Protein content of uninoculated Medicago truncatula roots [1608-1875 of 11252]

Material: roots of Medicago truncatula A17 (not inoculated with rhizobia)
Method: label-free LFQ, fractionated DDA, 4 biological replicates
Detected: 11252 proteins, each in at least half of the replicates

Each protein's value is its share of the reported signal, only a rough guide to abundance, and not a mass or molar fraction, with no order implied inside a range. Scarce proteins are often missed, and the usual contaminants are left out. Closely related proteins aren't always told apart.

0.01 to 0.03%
11405197 Transducin/WD40 repeat protein
11405441 Putative alpha/Beta hydrolase, strigolactone esterase D14 family
11405962 High mobility group (HMG)-box protein
11406473 Putative tetraspanin/Peripherin
11406653 RNA recognition motif
11406688 Outer membrane OMP85 family protein
11407131 Protein VACUOLELESS1
11407486 Glycoprotein membrane GPI-anchored protein
11407831 Metal transporter Nramp3 protein
11407974 Cytidine/deoxycytidylate deaminase family protein
11407977 Xyloglucan endotransglucosylase/hydrolase
11408680 Glutathione S-transferase, amino-terminal domain protein
11408726 HEAT
11410231 Serine/threonine-protein phosphatase
11410343 Trafficking protein particle complex subunit
11410381 Putative SUN domain-containing protein
11410416 Methylmalonate-semialdehyde dehydrogenase
11410429 Putative tripeptidyl-peptidase II
11411047 Mitochondrial pyruvate carrier
11411366 Putative transcription factor C2H2 family
11412111 Endoglucanase
11413707 26S proteasome non-ATPase regulatory subunit-like protein
11415421 Folate gamma-glutamyl hydrolase
11416052 Putative universal stress protein A
11416083 Carboxypeptidase
11416527 Lectin receptor kinase
11417243 Coatomer subunit gamma
11417846 Polypyrimidine tract-binding-like protein
11417848 Putative ubiquitin interacting, EF-hand domain pair
11418697 Putative transcription factor WD40-like family
11418954 Chitinase
11419666 Plant/F10M23-360 protein
11420531 M20 peptidase acetylornithine deacetylase
11420868 Calmodulin-domain kinase CDPK protein
11420892 Isocitrate dehydrogenase
11421614 Late embryogenesis abundant protein
11421955 Calmodulin-binding protein
11422704 GroES chaperonin
11423405 Pti1-like kinase
11423421 Peptidyl-prolyl cis-trans isomerase
11423939 Putative rubber elongation factor
11424230 DNA-binding storekeeper protein-related transcriptional regulator, putative
11424724 NADPH--cytochrome P450 reductase
11424725 Haloacid dehalogenase-like hydrolase
11425056 Putative small monomeric GTPase
11425405 Guanine nucleotide-exchange protein, putative
11425902 Pre-mRNA-processing-splicing factor 8
11426050 Proteasome subunit beta
11426174 Putative urease accessory protein UreG
11426650 Putative ribose-phosphate diphosphokinase
11427617 Syntaxin of plants protein
11427620 Eukaryotic peptide chain release factor subunit 1-3
11428112 Putative sterol 3-beta-glucosyltransferase
11428426 Uncharacterized protein
11428747 Caffeic acid O-methyltransferase
11429071 Glycosyltransferase
11429679 Polyadenylate-binding protein
11429935 Alpha-glucosidase
11430272 Putative sucrose/H+ symporter, plant, major facilitator superfamily domain-containing protein
11430621 Putative oxidoreductase
11431123 Putative Acid phosphatase
11431330 O-linked GlcNAc transferase-like protein
11431420 LRR receptor-like kinase family protein
11431484 Glycosyltransferase
11431519 Putative TMEM14 family protein
11432004 Proteasome subunit beta
11433036 COP9 signalosome complex subunit 5
11433087 3-isopropylmalate dehydrogenase
11433656 ADP-ribosylation factor-like protein A1D
11433925 40S ribosomal protein S12
11434985 3-isopropylmalate dehydratase, large subunit
11435603 E3 ubiquitin-protein ligase HOS1
11435929 1-aminocyclopropane-1-carboxylate oxidase
11436249 Receptor-like kinase
11436684 Methyltransferase
11436777 NOP56-like pre RNA processing ribonucleoprotein
11438189 Elongation factor EF-Tu-like protein
11438343 OPT family oligopeptide transporter
11439482 Protein-lysine N-methyltransferase MTR_7g082910
11440324 Polygalacturonase inhibiting protein, putative
11440354 Serine/Threonine kinase family protein
11440552 Putative rossmann-like alpha/beta/alpha sandwich protein
11440673 Lipid transfer protein
11440930 Aspartate aminotransferase
11441035 Respiratory burst oxidase-like protein D
11441543 Adipocyte plasma membrane-associated-like protein
11441647 Ribonucloprotein
11441773 Muniscin carboxy-terminal mu-like domain protein
11442832 Uncharacterized protein
11443124 Heat shock 70 kDa protein
11443205 NAD-dependent aldehyde dehydrogenase family protein
11443381 Exocyst complex component Sec10
11443586 SPFH/band 7/PHB domain membrane-associated family protein
11444055 Putative DNA-directed RNA polymerase
11444505 DnaJ-class molecular chaperone
11444531 DnaJ heat shock amino-terminal domain protein
11444821 AP-4 complex subunit epsilon
11445919 Putative monodehydroascorbate reductase (NADH)
11446109 Early-responsive to dehydration stress protein (ERD4)
25479420 Equilibrative nucleoside transporter 6
25479628 Actin-97
25481654 Quinone oxidoreductase-like protein
25481987 PHD finger alfin-like protein
25482111 Glycosyltransferase
25482265 NADH glutamate synthase
25482426 Transmembrane protein, putative
25482427 Putative small monomeric GTPase
25482673 B3 domain transcription factor VRN1-like protein
25483747 Histidyl-tRNA synthetase
25484059 Adenylate kinase
25484299 HR-like lesion-inducing protein
25484335 Linker histone H1 and h5 family protein
25484388 Putative nucleotide-binding alpha-beta plait domain-containing protein
25484986 Protein disulfide isomerase-like protein, putative
25485391 Glycosyltransferase
25485431 Phosphatidylinositol-3,4,5-trisphosphate 3-phosphatase
25485469 Octicosapeptide/phox/Bem1p family protein
25485515 Dihydrolipoamide acetyltransferase component of pyruvate dehydrogenase complex
25485534 GDT1 family protein
25487335 Probable bifunctional methylthioribulose-1-phosphate dehydratase/enolase-phosphatase E1
25487524 Stress responsive A/B barrel domain protein
25487772 Pmr5/Cas1p GDSL/SGNH-like acyl-esterase family protein
25488333 NEDD8 ultimate buster-like protein
25488361 Glycoside hydrolase family 79 amino-terminal domain protein
25489041 GrpE protein homolog
25489346 NAD(P)-binding rossmann-fold protein
25489396 Myosin heavy chain-like protein, putative
25489464 Serine/threonine phosphatase family, 2C domain protein
25489609 Lung seven transmembrane receptor family protein
25489884 Sucrose non-fermenting-like kinase 2 family protein
25489916 MFP1 attachment factor-like protein
25489935 3-oxo-delta(4,5)-steroid 5-beta-reductase-like protein
25490253 Chromosome condensation regulator RCC1 repeat protein
25490327 RING-type E3 ubiquitin transferase
25490374 Carboxypeptidase
25490671 Serine/threonine-protein phosphatase
25491107 Eukaryotic translation initiation factor 2 subunit beta
25491143 ATP-dependent Clp protease ATP-binding subunit
25491433 Dirigent protein
25492105 Peroxidase
25492181 Organic solute transporter ostalpha protein
25492217 Putative NADH:ubiquinone reductase (Non-electrogenic)
25492357 Carboxypeptidase
25492716 Phospholipase A-2-activating protein
25493057 Putative small GTPase superfamily, P-loop containing nucleoside triphosphate hydrolase
25493068 Cytochrome P450 family flavone synthase
25493175 Monothiol glutaredoxin-S17 protein
25493188 Clathrin light chain
25493422 Putative peptide-N(4)-(N-acetyl-beta-glucosaminyl)asparagine amidase
25493475 Putative aminoacyltransferase, E1 ubiquitin-activating enzyme
25493893 Import receptor subunit TOM5-like protein
25494052 Glycosyltransferase
25494126 Carboxypeptidase
25494196 DIL domain myosin family protein
25494464 Presequence protease
25494472 C2 domain protein
25495088 SnRK1-interacting protein, putative
25495093 2-hydroxyacyl-CoA lyase
25495112 GHMP kinase ATP-binding protein, putative
25495136 Sucrase/ferredoxin family protein
25496534 Oxidoreductase/transition metal ion-binding protein, putative
25497002 Charged multivesicular body protein
25497513 Putative nucleotide-binding alpha-beta plait domain-containing protein
25497519 Glycoside hydrolase family 81 protein
25497697 Beta-hexosaminidase
25498743 GDSL-like lipase/acylhydrolase
25498770 Acyl-CoA dehydrogenase
25498897 Acyl-CoA thioesterase
25499458 Eukaryotic aspartyl protease family protein
25499471 Late embryogenesis abundant hydroxyproline-rich glycoprotein
25499560 Serine/threonine-protein phosphatase
25499723 Putative translational activator Gcn1, TOG domain-containing protein
25499738 Eukaryotic aspartyl protease family protein
25500061 RAB GTPase-like protein A5D
25500067 Plastocyanin-like domain protein
25500921 GDSL-like lipase/acylhydrolase
25501143 Pathogenesis-related protein bet V I family protein
25502081 PLAC8 family protein
A0A072TKY1 Vacuolar iron transporter-like protein
A0A072TL01 2OG-Fe(II) oxygenase family oxidoreductase
A0A072TSA9 High mobility group (HMG)-box protein
A0A072TVW4 Putative SH3 domain-containing protein
A0A072U119 Methylenetetrahydrofolate dehydrogenase
A0A072U120 2-dehydro-3-deoxyphosphooctonate aldolase
A0A072U4E2 Poly(RC)-binding-like protein
A0A072UBU6 Phosphoglucan, water dikinase
A0A072UDA5 NAD-dependent isocitrate dehydrogenase
A0A072UJA6 M28 Zn-peptidase nicastrin
A0A072ULK5 Vacuolar protein sorting-associated protein 41 homolog
A0A072UM13 Heat shock cognate 70 kDa protein
A0A072USH5 Putative nucleotide-binding alpha-beta plait domain-containing protein
A0A072VCC0 4-coumarate:CoA ligase-like protein
A0A072VGZ9 Ubiquitin carboxyl-terminal hydrolase-like protein
A0A072VS52 Alpha/beta fold hydrolase
A0A072VSE8 Aluminum induced protein with YGL and LRDR motif protein
A0A072VU01 Putative stress up-regulated Nod 19
A2Q340 Acyl-CoA-binding domain protein
atpA ATP synthase subunit alpha
B7FGU9 40S ribosomal protein S21
B7FIN8 Cinnamyl alcohol dehydrogenase-like protein
B7FJ14 Phosphoribosylformylglycinamidine cyclo-ligase
copz1 Coatomer subunit zeta
G7I7R8 Vacuolar protein sorting-associated protein 35
G7IC40 Phosphogluco-mutase
G7IEE2 Small nuclear ribonucleoprotein Sm D1
G7IEZ9 Chalcone-flavonone isomerase family protein
G7INF3 Choline-phosphate cytidylyltransferase
G7J420 Putative xylulokinase
G7J6U4 Putative transcription factor C2H2 family
G7J7J7 RuvB-like helicase
G7J9T2 Protein phosphatase 2C-like protein
G7J9V5 Putative glycosyltransferase 39
G7JBF4 Nuclear transport factor 2
G7JCF5 Protein TOC75
G7JDJ8 NEDD8-activating enzyme E1 regulatory subunit
G7JE44 Methyl-CpG-binding domain protein
G7JIY6 NADH dehydrogenase [ubiquinone] 1 beta subcomplex subunit 8
G7JJ08 Inosine-uridine preferring nucleoside hydrolase
G7JK42 Putative transaldolase
G7JS72 Stress responsive A/B barrel domain protein
G7K043 Clathrin assembly protein AP47, putative
G7K710 Serine/threonine-protein phosphatase
G7K9E3 Methylesterase
G7K9S9 Plant/T7N9-9 protein
G7KC51 Ubiquitin-conjugating enzyme
G7KEX7 Glucose-6-phosphate 1-epimerase
G7KH34 Indole-3-glycerol phosphate synthase
G7KKA7 Oligosaccharyltransferase subunit STT3
G7KPA0 Chloride channel ClC1 protein
G7KT01 Importin-like protein
G7KW01 D-alanine-D-alanine ligase
G7KXZ0 Glycoside hydrolase family 1 protein
G7KYK4 Calcium-binding EF-hand
G7L7F0 Phosphotransferase
G7L7F1 6-phosphogluconate dehydrogenase NAD-binding domain protein
G7L8S9 Leucine zipper EF-hand transmembrane protein
G7LDH0 Dynamin 1E-like protein
G7LDW3 Putative aldolase-type TIM barrel, pyruvate/Phosphoenolpyruvate kinase-like protein
G7LE92 1-aminocyclopropane-1-carboxylate deaminase, putative
G7LEB3 Carboxypeptidase
G7LGY9 Putative nucleotide-binding alpha-beta plait domain-containing protein
G8A026 Calcium ion-binding protein
Glb1-1 Anaerobic nitrite reductase Glb1-1
MTR_1829s0010 ATP synthase, F1 beta subunit
MTR_1g063120 4-coumarate:CoA ligase-like protein
MTR_1g088480 UDP-glucuronic acid decarboxylase-like protein
MTR_1g115525 Splicing factor 3B subunit-like protein
MTR_3g035600 Photosystem I P700 chlorophyll A apoprotein A2
MTR_3g058540 Leucyl-tRNA synthetase
MTR_3g108360 Zinc finger protein, putative
MTR_3g109300 26S proteasome non-ATPase regulatory subunit-like protein
MTR_4g013210 Fatty acyl-CoA synthetase family protein
MTR_4g063557 Putative chromatin target of PRMT1 protein
MTR_5g007050 Nucleotide-diphospho-sugar transferase superfamily protein
MTR_5g032140 Translation initiation factor IF-2
MTR_5g081900 Microsomal signal peptidase 25 kDa subunit
MTR_5g094290 Tubulin-specific chaperone A
MTR_6g004180 Putative U2A/phosphoprotein 32 family A
MTR_6g086115 LRR extensin-like protein
MTR_7g017630 Putative amino acid transporter, transmembrane domain-containing protein
MTR_7g073680 Thioredoxin
MTR_7g085240 Ricin-type beta-trefoil lectin domain protein
MTR_7g112615 Epoxide hydrolase
MTR_8g024050 Soluble inorganic pyrophosphatase
NF-YB12 Nuclear transcription factor Y protein
Q2MGR2 Calcyclin-binding protein
SEOe Putative sieve element occlusion
UGT91H12 Putative soyasaponin III rhamnosyltransferase